Title: Proteins co-purifying with FLAG-HA-EPOP L40A versus a FLAG-HA-GFP control in human HEK293 cells

EPOP bridges the Elongin B/C heterodimer and Polycomb repressive complex 2 (PRC2). It contacts Elongin B/C through a BC-box motif and PRC2 through its C-terminus. The L40A substitution lies in the BC-box and is designed to disrupt Elongin B/C binding. Tagged EPOP L40A or a FLAG-HA-GFP control was stably expressed in HEK293 cells and purified on anti-FLAG beads, and the co-purifying proteins were identified by label-free mass spectrometry.

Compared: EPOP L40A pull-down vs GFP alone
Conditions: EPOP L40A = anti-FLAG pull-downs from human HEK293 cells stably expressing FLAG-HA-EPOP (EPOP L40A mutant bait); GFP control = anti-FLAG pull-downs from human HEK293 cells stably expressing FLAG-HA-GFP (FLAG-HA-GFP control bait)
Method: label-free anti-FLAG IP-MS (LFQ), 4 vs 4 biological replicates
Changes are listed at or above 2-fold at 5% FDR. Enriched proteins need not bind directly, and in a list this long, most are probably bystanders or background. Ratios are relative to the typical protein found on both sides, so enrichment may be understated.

Of 551 proteins compared, 110 were enriched.

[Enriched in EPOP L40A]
{"gene": "EPOP", "description": "Elongin BC and Polycomb repressive complex 2-associated protein", "factor": "89×", "replicates agreeing": "4/4"}
{"gene": "MTF2", "description": "Metal-response element-binding transcription factor 2", "factor": "63×", "replicates agreeing": "4/4"}
{"gene": "ZNF462", "description": "Zinc finger protein 462", "factor": "25×", "replicates agreeing": "4/4"}
{"gene": "SUZ12", "description": "Polycomb protein SUZ12", "factor": "25×", "replicates agreeing": "4/4"}
{"gene": "CSE1L", "description": "Exportin-2", "factor": "21×", "replicates agreeing": "4/4"}
{"gene": "RPL8", "description": "Large ribosomal subunit protein uL2", "factor": "16×", "replicates agreeing": "3/3"}
{"gene": "NCOR2", "description": "Nuclear receptor corepressor 2", "factor": "16×", "replicates agreeing": "4/4"}
{"gene": "RPL7", "description": "Large ribosomal subunit protein uL30", "factor": "15×", "replicates agreeing": "3/3"}
{"gene": "EZH1", "description": "Histone-lysine N-methyltransferase EZH1", "factor": "13×", "replicates agreeing": "4/4"}
{"gene": "SUGP2", "description": "SURP and G-patch domain-containing protein 2", "factor": "13×", "replicates agreeing": "4/4"}
{"gene": "RPL15", "description": "Large ribosomal subunit protein eL15", "factor": "12×", "replicates agreeing": "3/3"}
{"gene": "SEC16A", "description": "Protein transport protein Sec16A", "factor": "12×", "replicates agreeing": "4/4"}
{"gene": "EP300", "description": "Histone acetyltransferase p300", "factor": "9×", "replicates agreeing": "4/4"}
{"gene": "WDR5", "description": "WD repeat-containing protein 5", "factor": "8.9×", "replicates agreeing": "4/4"}
{"gene": "RPL18", "description": "Large ribosomal subunit protein eL18", "factor": "8.8×", "replicates agreeing": "3/3"}
{"gene": "CHAMP1", "description": "Chromosome alignment-maintaining phosphoprotein 1", "factor": "8.2×", "replicates agreeing": "4/4"}
{"gene": "NOP2", "description": "28S rRNA (cytosine(4447)-C(5))-methyltransferase", "factor": "8.1×", "replicates agreeing": "3/3"}
{"gene": "RBBP4", "description": "Histone-binding protein RBBP4", "factor": "7.9×", "replicates agreeing": "4/4"}
{"gene": "MKI67", "description": "Proliferation marker protein Ki-67", "factor": "7.7×", "replicates agreeing": "4/4"}
{"gene": "BAZ1B", "description": "Tyrosine-protein kinase BAZ1B", "factor": "7.3×", "replicates agreeing": "4/4"}
{"gene": "PKP3", "description": "Plakophilin-3", "factor": "6.8×", "replicates agreeing": "4/4"}
{"gene": "BPTF", "description": "Nucleosome-remodeling factor subunit BPTF", "factor": "6.5×", "replicates agreeing": "4/4"}
{"gene": "PELP1", "description": "Proline-, glutamic acid- and leucine-rich protein 1", "factor": "6.3×", "replicates agreeing": "4/4"}
{"gene": "SPEN", "description": "Msx2-interacting protein", "factor": "6.1×", "replicates agreeing": "4/4"}
{"gene": "CREBBP", "description": "CREB-binding protein", "factor": "6×", "replicates agreeing": "4/4"}
{"gene": "CEP170", "description": "Centrosomal protein of 170 kDa", "factor": "5.8×", "replicates agreeing": "4/4"}
{"gene": "AKAP8L", "description": "A-kinase anchor protein 8-like", "factor": "5.4×", "replicates agreeing": "4/4"}
{"gene": "CTNND1", "description": "Catenin delta-1", "factor": "5.4×", "replicates agreeing": "4/4"}
{"gene": "ZNF318", "description": "Zinc finger protein 318", "factor": "5.2×", "replicates agreeing": "4/4"}
{"gene": "PHF3", "description": "PHD finger protein 3", "factor": "5.1×", "replicates agreeing": "4/4"}
{"gene": "EZH2", "description": "Histone-lysine N-methyltransferase EZH2", "factor": "4.8×", "replicates agreeing": "4/4"}
{"gene": "RBBP7", "description": "Histone-binding protein RBBP7", "factor": "4.7×", "replicates agreeing": "4/4"}
{"gene": "RPL32", "description": "Large ribosomal subunit protein eL32", "factor": "4.6×", "replicates agreeing": "3/3"}
{"gene": "ZCCHC8", "description": "Zinc finger CCHC domain-containing protein 8", "factor": "4.6×", "replicates agreeing": "4/4"}
{"gene": "ZNF148", "description": "Zinc finger protein 148", "factor": "4.3×", "replicates agreeing": "4/4"}
{"gene": "DPY30", "description": "Protein dpy-30 homolog", "factor": "4.2×", "replicates agreeing": "4/4"}
{"gene": "EP400", "description": "E1A-binding protein p400", "factor": "4.2×", "replicates agreeing": "4/4"}
{"gene": "ZNF512B", "description": "Zinc finger protein 512B", "factor": "4.2×", "replicates agreeing": "4/4"}
{"gene": "ZNF143", "description": "Zinc finger protein 143", "factor": "4×", "replicates agreeing": "4/4"}
{"gene": "SMARCA5", "description": "SWI/SNF-related matrix-associated actin-dependent regulator of chromatin subfamily A member 5", "factor": "4×", "replicates agreeing": "4/4"}
{"gene": "BCOR", "description": "BCL-6 corepressor", "factor": "4×", "replicates agreeing": "4/4"}
{"gene": "TRMT1L", "description": "tRNA (guanine(27)-N(2))-dimethyltransferase", "factor": "3.9×", "replicates agreeing": "3/3"}
{"gene": "ZFR", "description": "Zinc finger RNA-binding protein", "factor": "3.9×", "replicates agreeing": "4/4"}
{"gene": "MRE11", "description": "Double-strand break repair protein MRE11", "factor": "3.8×", "replicates agreeing": "4/4"}
{"gene": "DDX17", "description": "Probable ATP-dependent RNA helicase DDX17", "factor": "3.8×", "replicates agreeing": "4/4"}
{"gene": "MAP7D3", "description": "MAP7 domain-containing protein 3", "factor": "3.6×", "replicates agreeing": "4/4"}
{"gene": "MDN1", "description": "Midasin", "factor": "3.5×", "replicates agreeing": "4/4"}
{"gene": "ARHGEF2", "description": "Rho guanine nucleotide exchange factor 2", "factor": "3.5×", "replicates agreeing": "4/4"}
{"gene": "EHMT2", "description": "Histone-lysine N-methyltransferase EHMT2", "factor": "3.5×", "replicates agreeing": "4/4"}
{"gene": "SETD2", "description": "Histone-lysine N-methyltransferase SETD2", "factor": "3.5×", "replicates agreeing": "4/4"}
{"gene": "ZC3H11A", "description": "Zinc finger CCCH domain-containing protein 11A", "factor": "3.4×", "replicates agreeing": "4/4"}
{"gene": "AKAP8", "description": "A-kinase anchor protein 8", "factor": "3.4×", "replicates agreeing": "4/4"}
{"gene": "ZNF326", "description": "DBIRD complex subunit ZNF326", "factor": "3.3×", "replicates agreeing": "4/4"}
{"gene": "RPL12", "description": "Large ribosomal subunit protein uL11", "factor": "3.3×", "replicates agreeing": "3/3"}
{"gene": "SENP3", "description": "Sentrin-specific protease 3", "factor": "3.2×", "replicates agreeing": "4/4"}
{"gene": "RPL27", "description": "Large ribosomal subunit protein eL27", "factor": "3.2×", "replicates agreeing": "3/3"}
{"gene": "EHMT1", "description": "Histone-lysine N-methyltransferase EHMT1", "factor": "3×", "replicates agreeing": "4/4"}
{"gene": "HNRNPM", "description": "Heterogeneous nuclear ribonucleoprotein M", "factor": "3×", "replicates agreeing": "4/4"}
{"gene": "ZC3H18", "description": "Zinc finger CCCH domain-containing protein 18", "factor": "3×", "replicates agreeing": "4/4"}
{"gene": "ZNF24", "description": "Zinc finger protein 24", "factor": "2.9×", "replicates agreeing": "4/4"}
{"gene": "WIZ", "description": "Protein Wiz", "factor": "2.9×", "replicates agreeing": "4/4"}
{"gene": "UBAP2L", "description": "Ubiquitin-associated protein 2-like", "factor": "2.9×", "replicates agreeing": "4/4"}
{"gene": "CCAR2", "description": "Cell cycle and apoptosis regulator protein 2", "factor": "2.9×", "replicates agreeing": "4/4"}
{"gene": "TCF20", "description": "Transcription factor 20", "factor": "2.8×", "replicates agreeing": "4/4"}
{"gene": "RPL30", "description": "Large ribosomal subunit protein eL30", "factor": "2.8×", "replicates agreeing": "3/3"}
{"gene": "TRRAP", "description": "Transformation/transcription domain-associated protein", "factor": "2.7×", "replicates agreeing": "4/4"}
{"gene": "XRN2", "description": "5'-3' exoribonuclease 2", "factor": "2.7×", "replicates agreeing": "4/4"}
{"gene": "KDM1A", "description": "Lysine-specific histone demethylase 1A", "factor": "2.7×", "replicates agreeing": "4/4"}
{"gene": "SMC1A", "description": "Structural maintenance of chromosomes protein 1A", "factor": "2.7×", "replicates agreeing": "4/4"}
{"gene": "RPLP0/RPLP0P6", "description": "Large ribosomal subunit protein uL10", "factor": "2.7×", "replicates agreeing": "3/3"}
{"gene": "GTF3C1", "description": "General transcription factor 3C polypeptide 1", "factor": "2.6×", "replicates agreeing": "4/4"}
{"gene": "ZNF516", "description": "Zinc finger protein 516", "factor": "2.5×", "replicates agreeing": "4/4"}
{"gene": "CHD3", "description": "Chromodomain-helicase-DNA-binding protein 3", "factor": "2.5×", "replicates agreeing": "4/4"}
{"gene": "PPHLN1", "description": "Periphilin-1", "factor": "2.5×", "replicates agreeing": "4/4"}
{"gene": "RPL10A", "description": "Large ribosomal subunit protein uL1", "factor": "2.5×", "replicates agreeing": "3/3"}
{"gene": "MTREX", "description": "Exosome RNA helicase MTR4", "factor": "2.5×", "replicates agreeing": "4/4"}
{"gene": "KPNB1", "description": "Importin subunit beta-1", "factor": "2.4×", "replicates agreeing": "4/4"}
{"gene": "TCERG1", "description": "Transcription elongation regulator 1", "factor": "2.4×", "replicates agreeing": "4/4"}
{"gene": "MTA2", "description": "Metastasis-associated protein MTA2", "factor": "2.4×", "replicates agreeing": "4/4"}
{"gene": "MAD1L1", "description": "Mitotic spindle assembly checkpoint protein MAD1", "factor": "2.4×", "replicates agreeing": "4/4"}
{"gene": "HSPB1", "description": "Heat shock protein beta-1", "factor": "2.3×", "replicates agreeing": "4/4"}
{"gene": "HMGXB4", "description": "HMG domain-containing protein 4", "factor": "2.3×", "replicates agreeing": "4/4"}
{"gene": "SLU7", "description": "Pre-mRNA-splicing factor SLU7", "factor": "2.2×", "replicates agreeing": "4/4"}
{"gene": "DDX5", "description": "Probable ATP-dependent RNA helicase DDX5", "factor": "2.2×", "replicates agreeing": "4/4"}
{"gene": "TPX2", "description": "Targeting protein for Xklp2", "factor": "2.2×", "replicates agreeing": "4/4"}
{"gene": "CHD4", "description": "Chromodomain-helicase-DNA-binding protein 4", "factor": "2.1×", "replicates agreeing": "4/4"}
{"gene": "PRKAR1A", "description": "cAMP-dependent protein kinase type I-alpha regulatory subunit", "factor": "2×", "replicates agreeing": "4/4"}
{"gene": "MAP2", "description": "Microtubule-associated protein 2", "factor": "2×", "replicates agreeing": "4/4"}

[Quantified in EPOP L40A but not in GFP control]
{"gene": "KPNA1", "name": "Importin subunit alpha-5", "replicates detected": "4/4"}
{"gene": "PHF19", "name": "PHD finger protein 19", "replicates detected": "4/4"}
{"gene": "PHF1", "name": "PHD finger protein 1", "replicates detected": "4/4"}
{"gene": "RBBP5", "name": "Retinoblastoma-binding protein 5", "replicates detected": "4/4"}
{"gene": "UBQLN4", "name": "Ubiquilin-4", "replicates detected": "4/4"}
{"gene": "ZMYM4", "name": "Zinc finger MYM-type protein 4", "replicates detected": "4/4"}
{"gene": "SETX", "name": "Probable helicase senataxin", "replicates detected": "4/4"}
{"gene": "TCF25", "name": "Ribosome quality control complex subunit TCF25", "replicates detected": "4/4"}
{"gene": "PSME3", "name": "Proteasome activator complex subunit 3", "replicates detected": "4/4"}
{"gene": "LIN54", "name": "Protein lin-54 homolog", "replicates detected": "4/4"}
{"gene": "HAUS8", "name": "HAUS augmin-like complex subunit 8", "replicates detected": "4/4"}
{"gene": "BARD1", "name": "BRCA1-associated RING domain protein 1", "replicates detected": "4/4"}
{"gene": "SMARCA1", "name": "SWI/SNF-related matrix-associated actin-dependent regulator of chromatin subfamily A member 1", "replicates detected": "4/4"}
{"gene": "DNTTIP1", "name": "Deoxynucleotidyltransferase terminal-interacting protein 1", "replicates detected": "4/4"}
{"gene": "KIAA1671", "name": "Uncharacterized protein KIAA1671", "replicates detected": "4/4"}
{"gene": "HUWE1", "name": "E3 ubiquitin-protein ligase HUWE1", "replicates detected": "4/4"}
{"gene": "RANGAP1", "name": "Ran GTPase-activating protein 1", "replicates detected": "4/4"}
{"gene": "TEX10", "name": "Testis-expressed protein 10", "replicates detected": "4/4"}
{"gene": "DNTTIP2", "name": "Deoxynucleotidyltransferase terminal-interacting protein 2", "replicates detected": "4/4"}
{"gene": "UBR5", "name": "E3 ubiquitin-protein ligase UBR5", "replicates detected": "4/4"}
{"gene": "PCGF1", "name": "Polycomb group RING finger protein 1", "replicates detected": "4/4"}
{"gene": "ANKHD1", "name": "Ankyrin repeat and KH domain-containing protein 1", "replicates detected": "4/4"}

The BC-box mutant still co-purifies PRC2 components, including SUZ12, EZH1, MTF2, RBBP4, PHF1 and PHF19. Neither Elongin B nor Elongin C is among the most strongly enriched proteins. Transcriptional co-regulators such as EP300, CREBBP, NCOR2 and WDR5 are also enriched, together with a number of ribosomal proteins that commonly bind nonspecifically in such pull-downs.